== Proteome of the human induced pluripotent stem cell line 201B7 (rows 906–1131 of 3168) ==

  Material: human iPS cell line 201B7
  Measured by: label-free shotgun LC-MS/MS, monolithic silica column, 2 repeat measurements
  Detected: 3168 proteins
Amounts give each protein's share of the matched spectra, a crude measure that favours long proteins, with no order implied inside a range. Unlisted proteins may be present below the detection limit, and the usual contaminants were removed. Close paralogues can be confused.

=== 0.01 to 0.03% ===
ACOT7 (Cytosolic acyl coenzyme A thioester hydrolase); ACOT9 (Acyl-coenzyme A thioesterase 9, mitochondrial); ACSL4 (Long-chain-fatty-acid--CoA ligase 4); ACTL6A (Actin-like protein 6A); ADSS2 (Adenylosuccinate synthetase isozyme 2); AHSA1 (Activator of 90 kDa heat shock protein ATPase homolog 1); AIMP1 (Aminoacyl tRNA synthase complex-interacting multifunctional protein 1); ALDH1B1 (Aldehyde dehydrogenase X, mitochondrial); ALDH4A1 (Delta-1-pyrroline-5-carboxylate dehydrogenase, mitochondrial); ALDOC (Fructose-bisphosphate aldolase C); ALPL (Alkaline phosphatase, tissue-nonspecific isozyme); AP2A2 (AP-2 complex subunit alpha-2); AP3B1 (AP-3 complex subunit beta-1); APMAP (Adipocyte plasma membrane-associated protein); AQR (RNA helicase aquarius); ARID1A (AT-rich interactive domain-containing protein 1A); ARL3 (ADP-ribosylation factor-like protein 3); ARMT1 (Damage-control phosphatase ARMT1); ARPC1A (Actin-related protein 2/3 complex subunit 1A); ASS1 (Argininosuccinate synthase); ATP5MG (ATP synthase F(0) complex subunit g, mitochondrial); ATP6V1B2 (V-type proton ATPase subunit B, brain isoform); BANF1 (Barrier-to-autointegration factor).
BAZ1B (Tyrosine-protein kinase BAZ1B); BCLAF1 (Bcl-2-associated transcription factor 1); BOP1 (Ribosome biogenesis protein BOP1); BSG (Basigin); CARHSP1 (Calcium-regulated heat-stable protein 1); CBX3 (Chromobox protein homolog 3); CNPY2 (Protein canopy homolog 2); COPS2 (COP9 signalosome complex subunit 2); COPS4 (COP9 signalosome complex subunit 4); CORO1B (Coronin-1B); COX5B (Cytochrome c oxidase subunit 5B, mitochondrial); COX6B1 (Cytochrome c oxidase subunit 6B1); CPNE3 (Copine-3); CPSF1 (Cleavage and polyadenylation specificity factor subunit 1); CPSF2 (Cleavage and polyadenylation specificity factor subunit 2); CPVL (Probable serine carboxypeptidase CPVL); CRABP1 (Cellular retinoic acid-binding protein 1); CRKL (Crk-like protein); CSNK2A1 (Casein kinase II subunit alpha); CUL4A (Cullin-4A); CYP51A1 (Lanosterol 14-alpha demethylase); DCPS (m7GpppX diphosphatase); DCTN1 (Dynactin subunit 1).
DCTN2 (Dynactin subunit 2); DDT (D-dopachrome decarboxylase); DDX52 (Probable ATP-dependent RNA helicase DDX52); DHCR24 (Delta(24)-sterol reductase); DHX36 (ATP-dependent DNA/RNA helicase DHX36); DIS3 (Exosome complex exonuclease RRP44); DLAT (Dihydrolipoyllysine-residue acetyltransferase component of pyruvate dehydrogenase complex, mitochondrial); DNAJB1 (DnaJ homolog subfamily B member 1); DPY30 (Protein dpy-30 homolog); DR1 (Protein Dr1); DUT (Deoxyuridine 5'-triphosphate nucleotidohydrolase, mitochondrial); DYNC1LI1 (Cytoplasmic dynein 1 light intermediate chain 1); ECH1 (Delta(3,5)-Delta(2,4)-dienoyl-CoA isomerase, mitochondrial); EDF1 (Endothelial differentiation-related factor 1); EFL1 (Elongation factor-like GTPase 1); EIF1AX (Eukaryotic translation initiation factor 1A, X-chromosomal); EIF2A (Eukaryotic translation initiation factor 2A); EIF2AK2 (Interferon-induced, double-stranded RNA-activated protein kinase); EIF3F (Eukaryotic translation initiation factor 3 subunit F); EIF3K (Eukaryotic translation initiation factor 3 subunit K); EMD (Emerin); ENAH (Protein enabled homolog); EPHX1 (Epoxide hydrolase 1).
ERO1A (ERO1-like protein alpha); FARSA (Phenylalanine--tRNA ligase alpha subunit); FIP1L1 (Pre-mRNA 3'-end-processing factor FIP1); FKBP10 (Peptidyl-prolyl cis-trans isomerase FKBP10); FTSJ3 (pre-rRNA 2'-O-ribose RNA methyltransferase FTSJ3); GLB1 (Beta-galactosidase); GLDC (Glycine dehydrogenase (decarboxylating), mitochondrial); GNPDA1 (Glucosamine-6-phosphate deaminase 1); GPS1 (COP9 signalosome complex subunit 1); GSPT1 (Eukaryotic peptide chain release factor GTP-binding subunit ERF3A); GTF3C1 (General transcription factor 3C polypeptide 1); GTPBP1 (GTP-binding protein 1); HIBCH (3-hydroxyisobutyryl-CoA hydrolase, mitochondrial); HINT1 (Adenosine 5'-monophosphoramidase HINT1); HMGB2 (High mobility group protein B2); HSPB1 (Heat shock protein beta-1); HSPBP1 (Hsp70-binding protein 1); IARS2 (Isoleucine--tRNA ligase, mitochondrial); ITGB1 (Integrin beta-1); KIF2C (Kinesin-like protein KIF2C); KPNA6 (Importin subunit alpha-7); LAP3 (Cytosol aminopeptidase); LASP1 (LIM and SH3 domain protein 1).
LETM1 (Mitochondrial proton/calcium exchanger protein); LIG1 (DNA ligase 1); LIG3 (DNA ligase 3); LMAN2 (Vesicular integral-membrane protein VIP36); LMNA (Prelamin-A/C); LSM2 (U6 snRNA-associated Sm-like protein LSm2); LSM8 (U6 snRNA-associated Sm-like protein LSm8); LUC7L3 (Luc7-like protein 3); LYAR (Cell growth-regulating nucleolar protein); MAGED2 (Melanoma-associated antigen D2); MAN2A1 (Alpha-mannosidase 2); MANF (Mesencephalic astrocyte-derived neurotrophic factor); MARCKSL1 (MARCKS-related protein); MBD3 (Methyl-CpG-binding domain protein 3); MDC1 (Mediator of DNA damage checkpoint protein 1); MLEC (Malectin); MOV10 (Helicase MOV-10); MTAP (S-methyl-5'-thioadenosine phosphorylase); MTCH2 (Mitochondrial carrier homolog 2); MTX2 (Metaxin-2); MYO6 (Unconventional myosin-VI); NACC1 (Nucleus accumbens-associated protein 1); NAPA (Alpha-soluble NSF attachment protein).
NIFK (MKI67 FHA domain-interacting nucleolar phosphoprotein); NOC2L (Nucleolar complex protein 2 homolog); NOL6 (Nucleolar protein 6); NPM3 (Nucleoplasmin-3); NSFL1C (NSFL1 cofactor p47); NUCB1 (Nucleobindin-1); NUP214 (Nuclear pore complex protein Nup214); NUP54 (Nucleoporin p54); NUP62 (Nuclear pore glycoprotein p62); NUP98 (Nuclear pore complex protein Nup98-Nup96); OAT (Ornithine aminotransferase, mitochondrial); PABPN1 (Polyadenylate-binding protein 2); PAFAH1B1 (Platelet-activating factor acetylhydrolase IB subunit beta); PAFAH1B2 (Platelet-activating factor acetylhydrolase IB subunit alpha2); PDS5A (Sister chromatid cohesion protein PDS5 homolog A); PDXDC1 (Pyridoxal-dependent decarboxylase domain-containing protein 1); PEA15 (Astrocytic phosphoprotein PEA-15); PES1 (Pescadillo homolog); PFDN6 (Prefoldin subunit 6); PFKL (ATP-dependent 6-phosphofructokinase, liver type); PLAA (Phospholipase A-2-activating protein); PLCB3 (1-phosphatidylinositol 4,5-bisphosphate phosphodiesterase beta-3); PLD3 (5'-3' exonuclease PLD3).
POGZ (Pogo transposable element with ZNF domain); PPID (Peptidyl-prolyl cis-trans isomerase D); PPP1CB (Serine/threonine-protein phosphatase PP1-beta catalytic subunit); PPP1R12A (Protein phosphatase 1 regulatory subunit 12A); PPP2R1B (Serine/threonine-protein phosphatase 2A 65 kDa regulatory subunit A beta isoform); PPP2R2A (Serine/threonine-protein phosphatase 2A 55 kDa regulatory subunit B alpha isoform); PRCP (Lysosomal Pro-X carboxypeptidase); PREP (Prolyl endopeptidase); PRKAR2A (cAMP-dependent protein kinase type II-alpha regulatory subunit); PRKRA (Interferon-inducible double-stranded RNA-dependent protein kinase activator A); PRRC1 (Protein PRRC1); PSMB7 (Proteasome subunit beta type-7); PSMD14 (26S proteasome non-ATPase regulatory subunit 14); PSMD4 (26S proteasome non-ATPase regulatory subunit 4); PTPA (Serine/threonine-protein phosphatase 2A activator); PTRHD1 (Putative peptidyl-tRNA hydrolase PTRHD1); PUS7 (Pseudouridylate synthase 7 homolog); PYCARD (Apoptosis-associated speck-like protein containing a CARD); PYCR2 (Pyrroline-5-carboxylate reductase 2); QPRT (Nicotinate-nucleotide pyrophosphorylase [carboxylating]); RAB5C (Ras-related protein Rab-5C); RAD21 (Double-strand-break repair protein rad21 homolog); RAVER1 (Ribonucleoprotein PTB-binding 1).
RBM10 (RNA-binding protein 10); RBM12 (RNA-binding protein 12); RBPMS2 (RNA-binding protein with multiple splicing 2); RCC1 (Regulator of chromosome condensation); RECQL (ATP-dependent DNA helicase Q1); RFC2 (Replication factor C subunit 2); RFC5 (Replication factor C subunit 5); RPA3 (Replication protein A 14 kDa subunit); RPL27 (Large ribosomal subunit protein eL27); RPL27A (Large ribosomal subunit protein uL15); RPL34 (Large ribosomal subunit protein eL34); RPL38 (Large ribosomal subunit protein eL38); RPS21 (Small ribosomal subunit protein eS21); RRS1 (Ribosome biogenesis regulatory protein homolog); SAMHD1 (Deoxynucleoside triphosphate triphosphohydrolase SAMHD1); SAP18 (Histone deacetylase complex subunit SAP18); SART1 (U4/U6.U5 tri-snRNP-associated protein 1); SEC61A1 (Protein transport protein Sec61 subunit alpha isoform 1); SEPTIN11 (Septin-11); SFXN1 (Sideroflexin-1); SLC25A11 (Mitochondrial 2-oxoglutarate/malate carrier protein); SLC2A3 (Solute carrier family 2, facilitated glucose transporter member 3); SLIRP (SRA stem-loop-interacting RNA-binding protein, mitochondrial).
SMARCB1 (SWI/SNF-related matrix-associated actin-dependent regulator of chromatin subfamily B member 1); SMARCD1 (SWI/SNF-related matrix-associated actin-dependent regulator of chromatin subfamily D member 1); SMCHD1 (Structural maintenance of chromosomes flexible hinge domain-containing protein 1); SMU1 (WD40 repeat-containing protein SMU1); SNRNP40 (U5 small nuclear ribonucleoprotein 40 kDa protein); SNRPD3 (Small nuclear ribonucleoprotein Sm D3); SNU13 (NHP2-like protein 1); SRI (Sorcin); SRP54 (Signal recognition particle subunit SRP54); SRSF5 (Serine/arginine-rich splicing factor 5); SSR4 (Translocon-associated protein subunit delta); STAT1 (Signal transducer and activator of transcription 1-alpha/beta); STRBP (Spermatid perinuclear RNA-binding protein); SUCLA2 (Succinate--CoA ligase [ADP-forming] subunit beta, mitochondrial); SUPT6H (Transcription elongation factor SPT6); TBRG4 (FAST kinase domain-containing protein 4); TECR (Very-long-chain enoyl-CoA reductase); TFRC (Transferrin receptor protein 1); TM9SF3 (Transmembrane 9 superfamily member 3); TMED10 (Transmembrane emp24 domain-containing protein 10); TMSB4X (Thymosin beta-4); TOMM22 (Mitochondrial import receptor subunit TOM22 homolog); TPD52L2 (Tumor protein D54).
TPM3 (Tropomyosin alpha-3 chain); TRIM24 (Transcription intermediary factor 1-alpha); TRMT10C (tRNA methyltransferase 10 homolog C); TUBA1A (Tubulin alpha-1A chain); TUBG1 (Tubulin gamma-1 chain); U2AF1 (Splicing factor U2AF 35 kDa subunit); U2SURP (U2 snRNP-associated SURP motif-containing protein); UBA3 (NEDD8-activating enzyme E1 catalytic subunit); UBE2C (Ubiquitin-conjugating enzyme E2 C); UQCRFS1 (Cytochrome b-c1 complex subunit Rieske, mitochondrial); UTP14A (U3 small nucleolar RNA-associated protein 14 homolog A); VDAC3 (Non-selective voltage-gated ion channel VDAC3); VIM (Vimentin); VRTN (Vertnin); WDR3 (WD repeat-containing protein 3); WDR75 (WD repeat-containing protein 75); ZC3H15 (Zinc finger CCCH domain-containing protein 15); ZMYM3 (Zinc finger MYM-type protein 3); ZYX (Zyxin).